Proteome changes in human PC-3 prostate cancer cells after long-term zinc exposure (1 to 238 of 716)

PC-3 cells, an androgen-independent metastatic prostate cancer line, were grown under chronic zinc exposure until they accumulated zinc. They were compared with untreated parental cells by label-free LC-MS. Excess zinc is sensed by MTF-1, which induces zinc exporters such as ZnT1.

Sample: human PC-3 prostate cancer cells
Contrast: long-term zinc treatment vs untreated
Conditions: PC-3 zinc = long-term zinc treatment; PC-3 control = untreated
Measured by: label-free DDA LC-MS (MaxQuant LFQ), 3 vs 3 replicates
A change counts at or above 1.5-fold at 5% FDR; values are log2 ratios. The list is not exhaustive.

Of 4957 proteins tested, 348 were higher and 368 lower in “PC-3 zinc” than in “PC-3 control”.

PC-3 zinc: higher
Gene,Protein name,Log2 ratio
ASS1,Argininosuccinate synthase,+7.1
LCN2,Neutrophil gelatinase-associated lipocalin,+6.6
LAD1,Ladinin-1,+6.2
THBS1,Thrombospondin-1,+6.0
MAOA,Amine oxidase [flavin-containing] A,+5.1
CDH1,Cadherin-1,+4.6
INPP4B,Inositol polyphosphate 4-phosphatase type II,+4.3
HSD17B8,(3R)-3-hydroxyacyl-CoA dehydrogenase,+4.3
GBP1,Guanylate-binding protein 1,+4.2
GALNT3,Polypeptide N-acetylgalactosaminyltransferase 3,+4.2
PATJ,InaD-like protein,+4.1
ARHGEF16,Rho guanine nucleotide exchange factor 16,+3.9
HELZ2,3'-5' exoribonuclease HELZ2,+3.7
CRYBG1,Beta/gamma crystallin domain-containing protein 1,+3.6
EPCAM,Epithelial cell adhesion molecule,+3.5
LCP1,Plastin-2,+3.5
LXN,Latexin,+3.3
PSMB9,Proteasome subunit beta type-9,+3.3
CAPS,Calcyphosin,+3.3
TNFAIP2,Tumor necrosis factor alpha-induced protein 2,+3.2
CRABP2,Cellular retinoic acid-binding protein 2,+3.0
TRIP6,Thyroid receptor-interacting protein 6,+2.9
OASL,2'-5'-oligoadenylate synthase-like protein,+2.9
SLC30A1,Proton-coupled zinc antiporter SLC30A1,+2.8
PEG10,Retrotransposon-derived protein PEG10,+2.8
BDH1,"D-beta-hydroxybutyrate dehydrogenase, mitochondrial",+2.7
AFDN,Afadin,+2.6
EPPK1,Epiplakin,+2.6
TCAF2,TRPM8 channel-associated factor 2,+2.6
SLC44A2,Choline transporter-like protein 2,+2.5
EPB41L1,Band 4.1-like protein 1,+2.5
TGFB2,Transforming growth factor beta-2 proprotein,+2.5
IFIT1,Antiviral innate immune response effector IFIT1,+2.4
RIGI,Antiviral innate immune response receptor RIG-I,+2.4
UBE2V2,Ubiquitin-conjugating enzyme E2 variant 2,+2.3
MYH14,Myosin-14,+2.2
RNASET2,Ribonuclease T2,+2.2
TNS3,Tensin-3,+2.1
CKMT1A,"Creatine kinase U-type, mitochondrial",+2.1
NIBAN1,Protein Niban 1,+2.1
GPRC5A,Retinoic acid-induced protein 3,+2.1
ICAM1,Intercellular adhesion molecule 1,+2.0
SAMD9,Sterile alpha motif domain-containing protein 9,+2.0
PKP3,Plakophilin-3,+2.0
KRT18,"Keratin, type I cytoskeletal 18",+2.0
SAPCD2,Suppressor APC domain-containing protein 2,+2.0
IFRD1,Interferon-related developmental regulator 1,+2.0
TANC1,Protein TANC1,+2.0
NMES1,Normal mucosa of esophagus-specific gene 1 protein,+2.0
PHLDB2,Pleckstrin homology-like domain family B member 2,+1.9
LSR,Lipolysis-stimulated lipoprotein receptor,+1.9
GOPC,Golgi-associated PDZ and coiled-coil motif-containing protein,+1.8
CREG1,Protein CREG1,+1.8
NAMPT,Nicotinamide phosphoribosyltransferase,+1.8
PYCARD,Apoptosis-associated speck-like protein containing a CARD,+1.8
GUSB,Beta-glucuronidase,+1.7
SPECC1,Cytospin-B,+1.7
DMAC2L,"ATP synthase subunit s, mitochondrial",+1.6
KRT7,"Keratin, type II cytoskeletal 7",+1.6
AGR2,Anterior gradient protein 2 homolog,+1.6
LGALS8,Galectin-8,+1.6
ERO1A,ERO1-like protein alpha,+1.6
TMBIM6,Bax inhibitor 1,+1.6
LLGL2,LLGL scribble cell polarity complex component 2,+1.6
MISP,Mitotic interactor and substrate of PLK1,+1.6
UBE2H,Ubiquitin-conjugating enzyme E2 H,+1.5
ZBTB10,Zinc finger and BTB domain-containing protein 10,+1.5
IRF2BP2,Interferon regulatory factor 2-binding protein 2,+1.5
KRT8,"Keratin, type II cytoskeletal 8",+1.5
USP54,Ubiquitin carboxyl-terminal hydrolase 54,+1.5
HSPB1,Heat shock protein beta-1,+1.5
FAM83H,Protein FAM83H,+1.5
AACS,Acetoacetyl-CoA synthetase,+1.5
C3,Complement C3,+1.5
GALNT7,N-acetylgalactosaminyltransferase 7,+1.5
EPDR1,Mammalian ependymin-related protein 1,+1.5
SVIL,Supervillin,+1.5
HLA-A,"HLA class I histocompatibility antigen, A alpha chain",+1.5
ATP1B1,Sodium/potassium-transporting ATPase subunit beta-1,+1.5
PSMB8,Proteasome subunit beta type-8,+1.4
HSD17B7,3-keto-steroid reductase/17-beta-hydroxysteroid dehydrogenase 7,+1.4
SLFN11,Schlafen family member 11,+1.4
ANK3,Ankyrin-3,+1.4
KLC3,Kinesin light chain 3,+1.4
SIPA1L1,Signal-induced proliferation-associated 1-like protein 1,+1.4
FIS1,Mitochondrial fission 1 protein,+1.4
DSP,Desmoplakin,+1.4
PRKDC,DNA-dependent protein kinase catalytic subunit,+1.4
NDRG1,Protein NDRG1,+1.4
LIPA,Lysosomal acid lipase/cholesteryl ester hydrolase,+1.4
GALNT6,Polypeptide N-acetylgalactosaminyltransferase 6,+1.4
RAB32,Ras-related protein Rab-32,+1.4
NXN,Nucleoredoxin,+1.4
CALD1,Caldesmon,+1.3
ERMP1,Endoplasmic reticulum metallopeptidase 1,+1.3
LANCL2,LanC-like protein 2,+1.3
PPP1R13L,RelA-associated inhibitor,+1.3
OGFOD1,Prolyl 3-hydroxylase OGFOD1,+1.3
HLA-C,"HLA class I histocompatibility antigen, C alpha chain",+1.3
PALS1,Protein PALS1,+1.3
NNMT,Nicotinamide N-methyltransferase,+1.3
VAMP8,Vesicle-associated membrane protein 8,+1.3
RIPK2,Receptor-interacting serine/threonine-protein kinase 2,+1.3

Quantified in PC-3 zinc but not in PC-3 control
Gene,Protein name,Replicates detected
EXT1,Exostosin-1,3/3
TACSTD2,Tumor-associated calcium signal transducer 2,3/3
S100A9,Protein S100-A9,3/3
AP1M2,AP-1 complex subunit mu-2,3/3
OCLN,Occludin,3/3
CRB3,Protein crumbs homolog 3,3/3
MICALL2,MICAL-like protein 2,3/3
MPP7,MAGUK p55 subfamily member 7,3/3
GRHL2,Grainyhead-like protein 2 homolog,3/3
DIAPH3,Protein diaphanous homolog 3,3/3
SIGIRR,Single Ig IL-1-related receptor,3/3
C9orf78,Splicing factor C9orf78,3/3
IFIH1,Interferon-induced helicase C domain-containing protein 1,3/3
SCARB1,Scavenger receptor class B member 1,3/3
CBR4,3-oxoacyl-[acyl-carrier-protein] reductase,3/3

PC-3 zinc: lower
Gene name,Protein name,Log2 ratio
NEFL,Neurofilament light polypeptide,-6.2
CTH,Cystathionine gamma-lyase,-5.4
EPB41L3,Band 4.1-like protein 3,-4.5
PDLIM4,PDZ and LIM domain protein 4,-4.0
COL6A2,Collagen alpha-2(VI) chain,-3.6
ITGB4,Integrin beta-4,-3.3
USP11,Ubiquitin carboxyl-terminal hydrolase 11,-3.2
ANTXR2,Anthrax toxin receptor 2,-3.2
MYEF2,Myelin expression factor 2,-3.1
PKP1,Plakophilin-1,-3.1
VIM,Vimentin,-3.1
PC,"Pyruvate carboxylase, mitochondrial",-3.0
COL6A1,Collagen alpha-1(VI) chain,-3.0
MAGED1,Melanoma-associated antigen D1,-2.9
CD55,Complement decay-accelerating factor,-2.7
FUT8,"Alpha-(1,6)-fucosyltransferase",-2.7
DYSF,Dysferlin,-2.6
ANPEP,Aminopeptidase N,-2.5
ITGA6,Integrin alpha-6,-2.5
SYNJ2,Synaptojanin-2,-2.5
RAC2,Ras-related C3 botulinum toxin substrate 2,-2.4
UBR1,E3 ubiquitin-protein ligase UBR1,-2.4
SLC4A7,Sodium bicarbonate cotransporter 3,-2.4
NGEF,Ephexin-1,-2.3
RNF213,E3 ubiquitin-protein ligase RNF213,-2.3
EPHA2,Ephrin type-A receptor 2,-2.3
ECI2,Enoyl-CoA delta isomerase 2,-2.3
CDCP1,CUB domain-containing protein 1,-2.3
CBS,Cystathionine beta-synthase,-2.3
HSPA2,Heat shock-related 70 kDa protein 2,-2.2
PODXL,Podocalyxin,-2.2
FCGRT,IgG receptor FcRn large subunit p51,-2.2
CEP170,Centrosomal protein of 170 kDa,-2.1
MGLL,Monoglyceride lipase,-2.1
FABP4,"Fatty acid-binding protein, adipocyte",-2.1
AKAP13,A-kinase anchor protein 13,-2.1
GRIPAP1,GRIP1-associated protein 1,-2.0
DNM1,Dynamin-1,-2.0
CCDC50,Coiled-coil domain-containing protein 50,-2.0
EFNB1,Ephrin-B1,-2.0
LMO7,LIM domain only protein 7,-2.0
BCAR3,Breast cancer anti-estrogen resistance protein 3,-2.0
FLNC,Filamin-C,-2.0
FMNL3,Formin-like protein 3,-2.0
LPCAT4,Lysophospholipid acyltransferase LPCAT4,-1.9
PLCG1,"1-phosphatidylinositol 4,5-bisphosphate phosphodiesterase gamma-1",-1.9
GLUL,Glutamine synthetase,-1.9
TRIM22,E3 ubiquitin-protein ligase TRIM22,-1.9
ITGA3,Integrin alpha-3,-1.8
MYO5A,Unconventional myosin-Va,-1.8
LRP1,Prolow-density lipoprotein receptor-related protein 1,-1.8
HSD17B11,Estradiol 17-beta-dehydrogenase 11,-1.8
CDH2,Cadherin-2,-1.8
C8orf82,UPF0598 protein C8orf82,-1.7
GDAP1,Ganglioside-induced differentiation-associated protein 1,-1.7
ARG2,"Arginase-2, mitochondrial",-1.7
TBC1D13,TBC1 domain family member 13,-1.7
LPXN,Leupaxin,-1.7
FHL1,Four and a half LIM domains protein 1,-1.7
PGM5,Phosphoglucomutase-like protein 5,-1.7
ACP6,Lysophosphatidic acid phosphatase type 6,-1.6
RCN3,Reticulocalbin-3,-1.6
PLEKHA6,Pleckstrin homology domain-containing family A member 6,-1.6
TUBB4A,Tubulin beta-4A chain,-1.6
ELMO2,Engulfment and cell motility protein 2,-1.6
MAP4K4,Mitogen-activated protein kinase kinase kinase kinase 4,-1.6
ITM2B,Integral membrane protein 2B,-1.6
SMAD3,Mothers against decapentaplegic homolog 3,-1.6
AHNAK2,Protein AHNAK2,-1.6
SMARCA1,SWI/SNF-related matrix-associated actin-dependent regulator of chromatin subfamily A member 1,-1.5
ARHGAP29,Rho GTPase-activating protein 29,-1.5
ZNF503,Zinc finger protein 503,-1.5
P3H1,Prolyl 3-hydroxylase 1,-1.5
MTARC1,Mitochondrial amidoxime-reducing component 1,-1.5
WBP2,WW domain-binding protein 2,-1.5
PRKAR1A,cAMP-dependent protein kinase type I-alpha regulatory subunit,-1.5
VPS13C,Intermembrane lipid transfer protein VPS13C,-1.5
NCEH1,Neutral cholesterol ester hydrolase 1,-1.5
ARMCX3,Armadillo repeat-containing X-linked protein 3,-1.5
SPAG9,C-Jun-amino-terminal kinase-interacting protein 4,-1.5
ASMTL,Probable bifunctional dTTP/UTP pyrophosphatase/methyltransferase protein,-1.5
SMAP2,Stromal membrane-associated protein 2,-1.5
CAMK1,Calcium/calmodulin-dependent protein kinase type 1,-1.5
NES,Nestin,-1.4
MMP14,Matrix metalloproteinase-14,-1.4
CAPN2,Calpain-2 catalytic subunit,-1.4
BAZ1A,Bromodomain adjacent to zinc finger domain protein 1A,-1.4
RAB4A,Ras-related protein Rab-4A,-1.4
GBA2,Non-lysosomal glucosylceramidase,-1.4
MSI2,RNA-binding protein Musashi homolog 2,-1.4
NHERF2,Na(+)/H(+) exchange regulatory cofactor NHE-RF2,-1.4
LRRC8A,Volume-regulated anion channel subunit LRRC8A,-1.4
PYGB,"Glycogen phosphorylase, brain form",-1.4
GMDS,"GDP-mannose 4,6 dehydratase",-1.4
ENO2,Gamma-enolase,-1.4
FOSL1,Fos-related antigen 1,-1.4
SDCBP,Syntenin-1,-1.4
YTHDC2,3'-5' RNA helicase YTHDC2,-1.4
MPI,Mannose-6-phosphate isomerase,-1.4
ACAP2,"Arf-GAP with coiled-coil, ANK repeat and PH domain-containing protein 2",-1.4
ANXA5,Annexin A5,-1.3
GRB2,Growth factor receptor-bound protein 2,-1.3
TWF2,Twinfilin-2,-1.3

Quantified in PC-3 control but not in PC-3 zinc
Gene name,Name,Replicates detected
HMGN5,High mobility group nucleosome-binding domain-containing protein 5,3/3
CD59,CD59 glycoprotein,3/3
CDH11,Cadherin-11,3/3
APOBEC3G,DNA dC->dU-editing enzyme APOBEC-3G,3/3
PLCD3,"1-phosphatidylinositol 4,5-bisphosphate phosphodiesterase delta-3",3/3
PIKFYVE,1-phosphatidylinositol 3-phosphate 5-kinase,3/3
RNF13,E3 ubiquitin-protein ligase RNF13,3/3
MRPL30,Large ribosomal subunit protein uL30m,3/3
CPPED1,Serine/threonine-protein phosphatase CPPED1,3/3
KCNMA1,Calcium-activated potassium channel subunit alpha-1,3/3
SDR39U1,Epimerase family protein SDR39U1,3/3
ADARB1,Double-stranded RNA-specific editase 1,3/3
SH3BP4,SH3 domain-binding protein 4,3/3
LRRC38,Leucine-rich repeat-containing protein 38,3/3
SERPINE1,Plasminogen activator inhibitor 1,3/3
CNPY3,Protein canopy homolog 3,3/3
USP34,Ubiquitin carboxyl-terminal hydrolase 34,3/3

ZnT1 (SLC30A1) rises, and several epithelial proteins are higher or detected only after zinc adaptation: E-cadherin, EpCAM, GRHL2, occludin and CRB3. Vimentin falls, pointing to a shift toward an epithelial state. Interferon-linked proteins such as GBP1, PSMB9, OASL and IFIH1 also increase; as the adapted cells were derived over a long period, subline selection may contribute.